== Pseudomonas aeruginosa wbpI – UDP-2,3-diacetamido-2,3-dideoxy-D-glucuronate 2-epimerase ==

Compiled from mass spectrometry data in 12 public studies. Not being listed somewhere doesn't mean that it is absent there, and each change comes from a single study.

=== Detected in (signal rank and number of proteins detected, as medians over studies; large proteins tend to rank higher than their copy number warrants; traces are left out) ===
cultured cells (Pseudomonas aeruginosa with Pseudomonas phage phiKZ) | #320 of 3000 (2 studies, 300 to 340)
cultured cells | #300 of 2400 (8 studies, middle half 290 to 330)
intracellular in epithelial cells (Pseudomonas aeruginosa with Homo sapiens) | #540 of 4200 (1 study)

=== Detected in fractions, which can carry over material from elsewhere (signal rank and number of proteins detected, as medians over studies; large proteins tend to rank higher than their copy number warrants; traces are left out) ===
cultured cells, extracellular vesicles | #120 of 1800 (1 study)
cultured cells, soluble fraction | #220 of 2200 (1 study)
cultured cells, membranes | #360 of 3600 (1 study)